Stachydrine

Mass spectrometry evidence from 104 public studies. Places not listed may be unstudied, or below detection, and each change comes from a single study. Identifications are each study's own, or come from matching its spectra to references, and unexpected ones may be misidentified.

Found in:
- blood plasma (Homo sapiens) — 15 studies
- blood serum (Mus musculus) — 9 studies
- blood serum (Homo sapiens) — 6 studies
- blood plasma (Mus musculus) — 6 studies
- gastrocnemius muscle (Mus musculus) — 5 studies
- feces (Homo sapiens) — 4 studies
- liver (Mus musculus) — 4 studies
- urine (Homo sapiens) — 3 studies
- cecal contents (Mus musculus) — 3 studies
- skeletal muscle (Bos taurus) — 2 studies
- liver (Homo sapiens) — 2 studies
- brain (Mus musculus) — 2 studies
- lung (Mus musculus) — 2 studies
- small intestine contents (Mus musculus) — 2 studies
- heart (Mus musculus) — 2 studies
- right ventricle (Rattus norvegicus) — 2 studies
- sea ice (microbial community) — 2 studies
- whole animal (Aphaenogaster picea) — 1 study
- uterine fluid (Bos taurus) — 1 study
- mother bulb (Corydalis yanhusuo) — 1 study
- son bulb (Corydalis yanhusuo) — 1 study
- larva (Danio rerio) — 1 study
- cultured cells (Fragilariopsis cylindrus) — 1 study
- latex (Hevea brasiliensis) — 1 study
- scalp (Homo sapiens) — 1 study
- breast milk (Homo sapiens) — 1 study
- blood serum (Homo sapiens with Plasmodium falciparum) — 1 study
- neutrophils (Homo sapiens) — 1 study
- fallopian tube epithelial cells (Homo sapiens) — 1 study
- ovarian cancer cells (Homo sapiens) — 1 study
- A549 cells (Homo sapiens) — 1 study
- A549 cells (Homo sapiens with Rickettsia parkeri) — 1 study
- red blood cells (Homo sapiens) — 1 study
- cerebrospinal fluid (Homo sapiens) — 1 study
- liver (Macaca fascicularis) — 1 study
- hepatic portal vein serum (Macaca fascicularis) — 1 study
- hindbrain (Mus musculus) — 1 study
- cecal contents (Mus musculus with Clostridioides difficile) — 1 study
- blood (Mus musculus) — 1 study
- feces (Mus musculus) — 1 study
- blood plasma (Mus musculus with Plasmodium chabaudi) — 1 study
- cecum (Mus musculus with Escherichia coli) — 1 study
- cecum (Mus musculus) — 1 study
- kidney (Mus musculus) — 1 study
- cecal contents (Mus musculus with Eggerthella lenta) — 1 study
- large intestine contents (Mus musculus) — 1 study
- large intestine contents (Mus musculus with Eggerthella lenta) — 1 study
- small intestine contents (Mus musculus with Eggerthella lenta) — 1 study
- cultured kidney cells (Mus musculus) — 1 study
- colon contents (Mus musculus) — 1 study
- embryonic liver (Mus musculus) — 1 study
- embryonic cerebrospinal fluid (Mus musculus) — 1 study
- colon mucosa (Mus musculus) — 1 study
- stomach contents (Mus musculus) — 1 study
- proximal small intestine contents (Mus musculus) — 1 study
- mid small intestine contents (Mus musculus) — 1 study
- distal small intestine contents (Mus musculus) — 1 study
- bronchoalveolar lavage fluid (Mus musculus) — 1 study
- red blood cells (Mus musculus) — 1 study
- splenic Tfh cells (Mus musculus) — 1 study
- cultured cells (Navicula perminuta) — 1 study
- cultured cells (Nitzschia lecointei) — 1 study
- skeletal muscle (Oryctolagus cuniculus) — 1 study
- rumen fluid (Ovis aries) — 1 study
- hippocampus (Rattus norvegicus) — 1 study
- blood serum (Rattus norvegicus) — 1 study
- blood plasma (Rattus norvegicus) — 1 study
- stromatolite mat (microbial community) — 1 study
- dental plaque (microbial community with Homo sapiens) — 1 study
- small intestine lumen (microbial community with Homo sapiens) — 1 study
- stool (microbial community with Homo sapiens) — 1 study
- feces (microbial community with Homo sapiens) — 1 study
- open ocean seawater (microbial community) — 1 study
- coastal seawater (microbial community) — 1 study
- seawater (microbial community) — 1 study
- oceanic water column (microbial community) — 1 study

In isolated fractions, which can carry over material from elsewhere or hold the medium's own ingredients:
- cultured cells, ethyl acetate extract of culture broth (Escherichia coli) — 1 study
- breast milk, fat fraction (Homo sapiens) — 1 study
- breast milk, skim fraction (Homo sapiens) — 1 study
- surface seawater, particulate matter (microbial community) — 1 study

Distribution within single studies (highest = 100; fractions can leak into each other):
- Mus musculus: medulla 100, midbrain 78, cerebellum 76, pons 76, down to hippocampus 38

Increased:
- 4-day vegetarian diet vs habitual omnivorous diet — blood plasma of healthy omnivorous adult women — 2.1× (n=35)
- fluoxetine vs saline in group-housed rats — serum of adult male Wistar rats — 4.1× (n=8)
- skeletonised bone after 219-872 days outdoors vs fresh bone before placement — anterior midshaft tibial cortical bone of human female body donors — 25× (n=4)
- 24 h after C. difficile challenge vs before challenge — cecal content of cefoperazone-treated adult C57BL/6 mice — 2.3× (n=7)
- 30 h after C. difficile challenge vs before challenge — cecal content of cefoperazone-treated adult C57BL/6 mice — 2.3× (n=7)
- amoxicillin vs vehicle — luminal contents of the cecum of C57BL/6 mice — 4.1× (n=6)
- amoxicillin vs vehicle — luminal contents of the colon of C57BL/6 mice — 2.3× (n=5)
- salinity 41 vs salinity 32, both at 4 °C — axenic cultures of the sea-ice diatom Nitzschia lecointei — 1.9× (n=3)
- Prdx2 knockout vs wild type, biotin-negative cells at 15 days — red blood cells of adult male C57BL/6 mice — 2.1× (n=4)
- maturity period vs expansion period — son bulbs of field-grown Corydalis yanhusuo — 4.4× (n=3)

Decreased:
- ozone vs air exposure, both on normal drinking water — serum of adult male C57BL/6J mice — 1.8× (n=8)
- 8% hypoxia for 2 days vs normoxia — serum of mice — 5.7× (n=8)
- 48 h fasting vs control — gastrocnemius muscle of 4-month-old male C57BL/6J mice — 4.6× (n=4)
- ndufs2-/- vs wild type — whole 7-day-old zebrafish larvae — 2.9× (n=3)
- ozone (2 ppm, 3 h) vs room air in WT mice — lungs of 10-week-old female WT C57BL/6J mice — 2.1× (n=8)
- ozone (2 ppm, 3 h) vs room air in db/db mice — lungs of 10-week-old female db/db mice — 1.7× (n=8)
- ozone vs air, both on control water — lung tissue of adult male C57BL/6J mice — 2.3× (n=8)
- antibiotics vs control water, both in air — lung tissue of adult male C57BL/6J mice — 1.6× (n=7)
- maturity period vs expansion period — mother bulbs of field-grown Corydalis yanhusuo — 3.5× (n=3)
- severe vs mild COVID-19 — neutrophils isolated from human blood — 7.2× (n=26)

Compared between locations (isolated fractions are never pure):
- cerebellum vs cerebral cortex, both 16 weeks old — Mus musculus — 2× higher (n=16)
- cerebellum vs cerebral cortex — brain regions of 92-week-old wild-type C57BL/6N mice — 1.9× higher (n=16)
- olfactory bulb vs cerebral cortex — brain regions of 92-week-old wild-type C57BL/6N mice — 1.6× higher (n=15)
- son bulb vs mother bulb, expansion period — Corydalis yanhusuo — 6.3× lower (n=3)
- son bulb vs mother bulb, maturity period — Corydalis yanhusuo — 2.4× higher (n=3)